# Proteins identified in an Escherichia coli crude extract quenched with dimethylthiourea after hydroxyl radical footprinting [1-192 of 1156]

Hydroxyl radical protein footprinting exposes proteins to short-lived hydroxyl radicals made from hydrogen peroxide, which oxidize solvent-exposed side chains. Mass spectrometry then reads out the changes to infer structure. The reaction must be stopped quickly, and catalase is often used for this, but catalase is itself a protein and adds background. Here a crude Escherichia coli protein extract was mixed with hydrogen peroxide, passed through the flash-photolysis flow system, collected into a quench of methionine amide plus the small-molecule radical scavenger dimethylthiourea (DMTU), and digested with trypsin; the methods give a lamp setting of 0 V for the extract samples.

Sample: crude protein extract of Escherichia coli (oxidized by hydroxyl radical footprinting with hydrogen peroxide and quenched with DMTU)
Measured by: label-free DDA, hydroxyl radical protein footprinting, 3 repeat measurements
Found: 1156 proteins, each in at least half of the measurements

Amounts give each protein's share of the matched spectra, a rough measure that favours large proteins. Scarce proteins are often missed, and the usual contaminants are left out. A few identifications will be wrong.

rank,gene,accession,protein name,abundance (%),seen in
1,tuf,A0A140N6W0,Elongation factor Tu,3,3/3
2,ECBD_4002,A0A140NCD0,Maltodextrin-binding protein,2.7,3/3
3,groEL,A0A140NH65,Chaperonin GroEL,2.1,3/3
4,ECBD_2666,A0A140NAN5,Porin Gram-negative type,1.8,3/3
5,dnaK,A0A140NFV3,Chaperone protein DnaK,1.7,3/3
6,ompA,A0A140NDE3,Outer membrane protein A,1.4,3/3
7,eno,A0A140N6G0,Enolase,1.2,3/3
8,groES,A0A140NEN6,Co-chaperonin GroES,1.1,3/3
9,ECBD_1267,A0A140N5L9,Cysteine synthase,1.1,3/3
10,ECBD_3505,A0A140NDL0,Pyruvate dehydrogenase E1 component,0.93,3/3
11,ECBD_3047,A0A140NC97,Alkyl hydroperoxide reductase C,0.9,3/3
12,fusA,A0A140N7C7,Elongation factor G,0.85,3/3
13,ECBD_1865,A0A140N783,Glyceraldehyde-3-phosphate dehydrogenase,0.82,3/3
14,ECBD_2463,A0A140NAN3,Isocitrate dehydrogenase,0.81,3/3
15,clpB,A0A140N6A5,Chaperone protein ClpB,0.79,3/3
16,lpp,A0A140N7J2,Major outer membrane lipoprotein Lpp,0.75,3/3
17,rpoC,A0A140NH27,DNA-directed RNA polymerase subunit beta',0.7,3/3
18,rpoB,A0A140SS80,DNA-directed RNA polymerase subunit beta,0.66,3/3
19,ECBD_3503,A0A140NBS3,Dihydrolipoyl dehydrogenase,0.64,3/3
20,gpmA,A0A140N9D9,"2,3-bisphosphoglycerate-dependent phosphoglycerate mutase",0.62,3/3
21,atpA,A0A140ND72,ATP synthase subunit alpha,0.56,3/3
22,rplL,A0A140SS63,50S ribosomal protein L7/L12,0.55,3/3
23,tal,A0A140NDV9,Transaldolase,0.54,3/3
24,atpD,A0A140NHS0,ATP synthase subunit beta,0.54,3/3
25,ECBD_3504,A0A140NE27,Acetyltransferase component of pyruvate dehydrogenase complex,0.53,3/3
26,ilvC,A0A140NI72,Ketol-acid reductoisomerase (NADP(+)),0.53,3/3
27,carB,A0A140NFY3,Carbamoyl-phosphate synthase large chain,0.52,3/3
28,mdh,A0A140N775,Malate dehydrogenase,0.51,3/3
29,ECBD_2692,A0A140NBE7,Formate acetyltransferase,0.5,3/3
30,alaS,A0A140N6W9,Alanine--tRNA ligase,0.5,3/3
31,leuB,A0A140NBW7,3-isopropylmalate dehydrogenase,0.49,3/3
32,ECBD_2576,A0A140NAF3,Iron uptake system component EfeO,0.48,3/3
33,ECBD_3072,A0A140NEA4,TonB-dependent siderophore receptor,0.48,3/3
34,acpP,A0A140NCR5,Acyl carrier protein,0.47,3/3
35,purL,A0A140N7I9,Phosphoribosylformylglycinamidine synthase,0.47,3/3
36,ECBD_2941,A0A140NC10,Citrate synthase,0.45,3/3
37,rpoA,A0A140N2U0,DNA-directed RNA polymerase subunit alpha,0.44,3/3
38,ECBD_2667,A0A140ND68,Aminotransferase,0.44,3/3
39,rho,A0A140NF01,Transcription termination factor Rho,0.43,3/3
40,ECBD_4115,A0A140NEM4,Superoxide dismutase,0.43,3/3
41,ECBD_2684,A0A140NBA5,30S ribosomal protein S1,0.41,3/3
42,iscS,A0A140N9D5,Cysteine desulfurase IscS,0.4,3/3
43,ppc,A0A140SS67,Phosphoenolpyruvate carboxylase,0.4,3/3
44,htpG,A0A140ND61,Chaperone protein HtpG,0.39,3/3
45,ECBD_2385,A0A140NCH9,DNA-binding protein,0.39,3/3
46,rpsC,A0A140N4K1,30S ribosomal protein S3,0.38,3/3
47,purH,A0A140SS76,Bifunctional purine biosynthesis protein PurH,0.36,3/3
48,ECBD_0192,A0A140N3X6,Extracellular solute-binding protein family 5,0.35,3/3
49,pgk,A0A140N8E1,Phosphoglycerate kinase,0.35,3/3
50,ECBD_3388,A0A140NCN9,Putative toxin YafO,0.35,3/3
51,ECBD_1944,A0A140NB77,Phosphoenolpyruvate synthase,0.34,3/3
52,glyA,A0A140N8X9,Serine hydroxymethyltransferase,0.33,3/3
53,pal,A0A140NC11,Peptidoglycan-associated protein,0.32,3/3
54,ECBD_1265,A0A140N9N5,Phosphoenolpyruvate-protein phosphotransferase,0.32,3/3
55,rplB,A0A140N7J1,50S ribosomal protein L2,0.31,3/3
56,tpiA,A0A140NEL5,Triosephosphate isomerase,0.31,3/3
57,ECBD_2383,A0A140NCE4,Aldehyde-alcohol dehydrogenase,0.3,3/3
58,tsf,A0A140NFD7,Elongation factor Ts,0.3,3/3
59,ECBD_3421,A0A140NFD2,Lipoprotein,0.3,3/3
60,metK,A0A140N627,S-adenosylmethionine synthase,0.3,3/3
61,ECBD_0813,A0A140N821,Fructose-bisphosphate aldolase,0.29,3/3
62,asnS,A0A140N8Q9,Asparagine--tRNA ligase,0.28,3/3
63,glyS,A0A140N2U8,Glycine--tRNA ligase beta subunit,0.28,3/3
64,argG,A0A140N7C3,Argininosuccinate synthase,0.27,3/3
65,ECBD_3069,A0A140NCB2,Amino acid adenylation domain protein,0.27,3/3
66,ECBD_4259,A0A140SSC0,Thioredoxin,0.26,3/3
67,deoB,A0A140NEF7,Phosphopentomutase,0.25,3/3
68,ECBD_4198,A0A140SSB0,Uridine phosphorylase,0.25,3/3
69,ECBD_1362,A0A140NA84,Phosphate acetyltransferase,0.25,3/3
70,purA,A0A140NEK1,Adenylosuccinate synthetase,0.24,3/3
71,pnp,A0A140N5F4,Polyribonucleotide nucleotidyltransferase,0.24,3/3
72,ilvE,A0A140NHP0,Branched-chain-amino-acid aminotransferase,0.24,3/3
73,rpsD,A0A140N548,30S ribosomal protein S4,0.24,3/3
74,ECBD_1426,A0A140N9Q4,Ribonucleoside-diphosphate reductase,0.24,3/3
75,ECBD_1264,A0A140N9A4,"PTS system, glucose subfamily, IIA subunit",0.24,3/3
76,ECBD_1630,A0A140N7U4,"6-phosphogluconate dehydrogenase, decarboxylating",0.23,3/3
77,ECBD_0825,A0A140N6P6,D-3-phosphoglycerate dehydrogenase,0.23,3/3
78,pgi,A0A140NCD7,Glucose-6-phosphate isomerase,0.23,3/3
79,ECBD_2977,A0A140NBK3,Flavodoxin,0.23,3/3
80,ilvD,A0A140NF10,Dihydroxy-acid dehydratase,0.22,3/3
81,ECBD_2187,A0A140NBV9,Uncharacterized protein,0.22,3/3
82,tpx,A0A140NCG0,Thiol peroxidase,0.22,3/3
83,rnr,A0A140NCR0,Ribonuclease R,0.22,3/3
84,infB,A0A140N3T4,Translation initiation factor IF-2,0.21,3/3
85,ileS,A0A140ND98,Isoleucine--tRNA ligase,0.21,3/3
86,ettA,A0A140NGH2,Energy-dependent translational throttle protein EttA,0.21,3/3
87,ECBD_0803,A0A140N810,Transketolase,0.21,3/3
88,tig,A0A140NET2,Trigger factor,0.21,3/3
89,sucC,A0A140NBF4,Succinate--CoA ligase,0.2,3/3
90,ECBD_0728,A0A140N3I5,"2,5-didehydrogluconate reductase",0.2,3/3
91,ECBD_3384,A0A140NDB1,Aminoacyl-histidine dipeptidase,0.2,3/3
92,proS,A0A140NDE0,Proline--tRNA ligase,0.2,3/3
93,ppa,A0A140NEF6,Inorganic pyrophosphatase,0.2,3/3
94,ECBD_1256,A0A140N9C2,"Sulfate ABC transporter, periplasmic sulfate-binding protein",0.2,3/3
95,rplC,A0A140N3G7,50S ribosomal protein L3,0.2,3/3
96,serC,A0A140NDI4,Phosphoserine aminotransferase,0.2,3/3
97,hldD,A0A140N6M4,ADP-L-glycero-D-manno-heptose-6-epimerase,0.19,3/3
98,ECBD_1266,A0A140N9D3,"Phosphotransferase system, phosphocarrier protein HPr",0.19,3/3
99,ECBD_1784,A0A140NBB3,Pyruvate kinase,0.19,3/3
100,dapD,A0A140NDW9,"2,3,4,5-tetrahydropyridine-2,6-dicarboxylate N-succinyltransferase",0.18,3/3
101,ECBD_0704,A0A140N6A8,"Type I secretion outer membrane protein, TolC family",0.18,3/3
102,rpsB,A0A140NFK2,30S ribosomal protein S2,0.18,3/3
103,rpsG,A0A140N6W8,30S ribosomal protein S7,0.18,3/3
104,rpsE,A0A140N6Z9,30S ribosomal protein S5,0.18,3/3
105,lysS,A0A140NE14,Lysine--tRNA ligase,0.18,3/3
106,ftsH,A0A140N5L3,ATP-dependent zinc metalloprotease FtsH,0.17,3/3
107,metE,A0A140SS95,5-methyltetrahydropteroyltriglutamate--homocysteine methyltransferase,0.17,3/3
108,katG,A0A140NF66,Catalase-peroxidase,0.17,3/3
109,thrS,A0A140N7E6,Threonine--tRNA ligase,0.17,3/3
110,rpoD,A0A140N683,RNA polymerase sigma factor RpoD,0.17,3/3
111,zwf,A0A140N899,Glucose-6-phosphate 1-dehydrogenase,0.17,3/3
112,ECBD_2313,A0A140NCI3,"Phage shock protein A, PspA",0.17,3/3
113,ECBD_3193,A0A140ND70,"Efflux transporter, RND family, MFP subunit",0.17,3/3
114,argH,A0A140NCJ7,Argininosuccinate lyase,0.17,3/3
115,ECBD_0305,A0A140N732,"Transcriptional regulator, LacI family",0.17,2/3
116,ECBD_1969,A0A140N9V8,Pyruvate kinase,0.17,3/3
117,rpsI,A0A140N2Z9,30S ribosomal protein S9,0.17,3/3
118,ECBD_4157,A0A140SSA2,Glutamine synthetase,0.17,3/3
119,rplI,A0A140NDV1,50S ribosomal protein L9,0.17,3/3
120,ECBD_0729,A0A140N5B5,Iron-containing alcohol dehydrogenase,0.17,3/3
121,ECBD_2663,A0A140NDT0,Aminopeptidase N,0.17,3/3
122,ilvA,A0A140ND38,L-threonine dehydratase,0.17,3/3
123,ECBD_3133,A0A140ND10,Peptidyl-prolyl cis-trans isomerase,0.16,3/3
124,ECBD_2996,A0A140N9M6,Extracellular solute-binding protein family 3,0.16,3/3
125,pepB,A0A140N4N4,Peptidase B,0.16,3/3
126,recA,A0A140N4Y8,Protein RecA,0.16,3/3
127,ihfB,A0A140NDV2,Integration host factor subunit beta,0.16,3/3
128,metG,A0A140N8C6,Methionine--tRNA ligase,0.16,3/3
129,ECBD_3616,A0A140NC35,Bifunctional aspartokinase/homoserine dehydrogenase,0.16,3/3
130,rplD,A0A140N5K8,50S ribosomal protein L4,0.16,3/3
131,ECBD_2506,A0A140NA92,3-oxoacyl-[acyl-carrier-protein] synthase 2,0.16,3/3
132,guaA,A0A140N9Q3,GMP synthase [glutamine-hydrolyzing],0.16,3/3
133,glmS,A0A140NE25,Glutamine--fructose-6-phosphate aminotransferase [isomerizing],0.16,3/3
134,pepQ,A0A140SSA6,Xaa-Pro dipeptidase,0.16,3/3
135,ECBD_0246,A0A140N312,Universal stress protein,0.16,3/3
136,rplE,A0A140N5A3,50S ribosomal protein L5,0.16,3/3
137,sucD,A0A140N9G2,Succinate--CoA ligase,0.16,3/3
138,atpF,A0A140NI98,ATP synthase subunit b,0.16,3/3
139,valS,A0A140NGV6,Valine--tRNA ligase,0.16,3/3
140,rplQ,A0A140N4M0,50S ribosomal protein L17,0.16,3/3
141,purD,A0A140SS57,Phosphoribosylamine--glycine ligase,0.15,3/3
142,ECBD_2707,A0A140NDA6,Thioredoxin reductase,0.15,3/3
143,ECBD_0032,A0A140N2H0,Acetolactate synthase,0.15,3/3
144,prs,A0A140NCS9,Ribose-phosphate pyrophosphokinase,0.15,3/3
145,ECBD_2973,A0A140NC67,"Phosphoglucomutase (alpha-D-glucose-1,6-bisphosphate-dependent)",0.15,3/3
146,kbl,A0A140N487,2-amino-3-ketobutyrate coenzyme A ligase,0.15,3/3
147,carA,A0A140NFT4,Carbamoyl-phosphate synthase small chain,0.15,3/3
148,ECBD_1963,A0A140N6R5,FeS assembly ATPase SufC,0.15,3/3
149,ECBD_3214,A0A140NCV3,PpiC-type peptidyl-prolyl cis-trans isomerase,0.15,3/3
150,purC,A0A140N6N3,Phosphoribosylaminoimidazole-succinocarboxamide synthase,0.15,3/3
151,gltX,A0A140N9E5,Glutamate--tRNA ligase,0.15,3/3
152,grpE,A0A140N8S5,Protein GrpE,0.15,3/3
153,ECBD_3059,A0A140NCA4,Isochorismatase,0.15,3/3
154,adk,A0A140NAW9,Adenylate kinase,0.15,3/3
155,ECBD_1350,A0A140N856,"Cationic amino acid ABC transporter, periplasmic binding protein",0.15,3/3
156,ECBD_0829,A0A140N3T1,Peptidase M24,0.15,3/3
157,tolB,A0A140NEI9,Tol-Pal system protein TolB,0.15,3/3
158,pfkA,A0A140SS75,ATP-dependent 6-phosphofructokinase,0.15,3/3
159,ECBD_2988,A0A140NE23,Asparagine synthase (Glutamine-hydrolyzing),0.15,3/3
160,rplA,A0A140NFM7,50S ribosomal protein L1,0.14,3/3
161,rpsM,A0A140N5B4,30S ribosomal protein S13,0.14,3/3
162,asd,A0A140N4Y5,Aspartate-semialdehyde dehydrogenase,0.14,3/3
163,dnaJ,A0A140NFZ9,Chaperone protein DnaJ,0.14,3/3
164,rplF,A0A140N2T1,50S ribosomal protein L6,0.14,3/3
165,ECBD_4022,A0A140NF15,Isocitrate lyase,0.14,3/3
166,hisD,A0A140N5W6,Histidinol dehydrogenase,0.14,3/3
167,ECBD_0402,A0A140N5I0,Peptidyl-prolyl cis-trans isomerase,0.14,3/3
168,serS,A0A140NBF5,Serine--tRNA ligase,0.14,3/3
169,deoD,A0A140NC56,Purine nucleoside phosphorylase DeoD-type,0.14,3/3
170,pyrG,A0A140N932,CTP synthase,0.14,3/3
171,kdsA,A0A140N8Q6,2-dehydro-3-deoxyphosphooctonate aldolase,0.14,3/3
172,rne,A0A140NAA1,Ribonuclease E,0.14,3/3
173,nadE,A0A140N7C6,NH(3)-dependent NAD(+) synthetase,0.14,3/3
174,hslU,A0A140NF86,ATP-dependent protease ATPase subunit HslU,0.14,3/3
175,rplR,A0A140N4L0,50S ribosomal protein L18,0.14,3/3
176,ECBD_4032,A0A140NF24,Histone family protein DNA-binding protein,0.14,3/3
177,frr,A0A140NAU7,Ribosome-recycling factor,0.13,3/3
178,rplN,A0A140N3H4,50S ribosomal protein L14,0.13,3/3
179,hisB,A0A140NAY3,Histidine biosynthesis bifunctional protein HisB,0.13,3/3
180,nusA,A0A140N7D6,Transcription termination/antitermination protein NusA,0.13,3/3
181,ECBD_0641,A0A140N7Y1,Uncharacterized protein,0.13,3/3
182,trpS,A0A140N7C1,Tryptophan--tRNA ligase,0.13,3/3
183,rplJ,A0A140NDB6,50S ribosomal protein L10,0.13,3/3
184,atpG,A0A140NF41,ATP synthase gamma chain,0.13,3/3
185,nusG,A0A140NHL8,Transcription termination/antitermination protein NusG,0.13,3/3
186,rplT,A0A140NBS1,50S ribosomal protein L20,0.13,3/3
187,ECBD_3790,A0A140NBS2,Endoribonuclease L-PSP,0.13,3/3
188,damX,A0A140N6R8,Cell division protein DamX,0.12,3/3
189,ECBD_2812,A0A140N9V3,"Cationic amino acid ABC transporter, periplasmic binding protein",0.12,3/3
190,ftsZ,A0A140NFM6,Cell division protein FtsZ,0.12,3/3
191,ECBD_0816,A0A140N6B2,Uncharacterized protein,0.12,3/3
192,leuS,A0A140NBM7,Leucine--tRNA ligase,0.12,3/3

The most frequently identified proteins are the abundant workhorses of a growing bacterium: elongation factors Tu and G, the GroEL/GroES and DnaK chaperones, glycolytic and citric acid cycle enzymes, pyruvate dehydrogenase subunits and RNA polymerase. Outer membrane proteins such as OmpA, Lpp and a porin also rank high, so the extract includes envelope material as well as cytosol. Maltodextrin-binding protein is among the top identifications, which points to expression of the maltose regulon in the culture used. Values are each protein's share of the identified spectra, not absolute amounts, and the three replicates are technical repeats of a single extract.